# Uncharacterized protein (PP_4115), Pseudomonas putida

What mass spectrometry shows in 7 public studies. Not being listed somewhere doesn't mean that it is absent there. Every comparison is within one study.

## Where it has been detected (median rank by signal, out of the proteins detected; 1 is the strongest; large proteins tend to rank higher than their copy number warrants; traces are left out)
  cultured cells: rank 1300 of 2400 (6 studies, 850 to 1500)

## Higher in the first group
  CRISPRi PP_0751+PP_4191 vs control strain — Pseudomonas putida KT2440 CRISPRi strains engineered for isoprenol production — 1.7-fold (n=3)
  CRISPRi PP_0812+PP_0813 vs control strain — Pseudomonas putida KT2440 CRISPRi strains engineered for isoprenol production — 2-fold (n=3)

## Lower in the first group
  L-malate added to D-alanine vs D-alanine alone — engineered Pseudomonas putida KT2440 strain grown in M9 minimal medium — 3-fold (n=3)
  p-coumarate added to D-alanine and L-malate vs D-alanine and L-malate alone — engineered Pseudomonas putida KT2440 strain grown in M9 minimal medium — 2.3-fold (n=3)
  50 uM PQQ vs DMSO, start-phase culture — Pseudomonas putida KT2440 cells — 2.5-fold (n=4)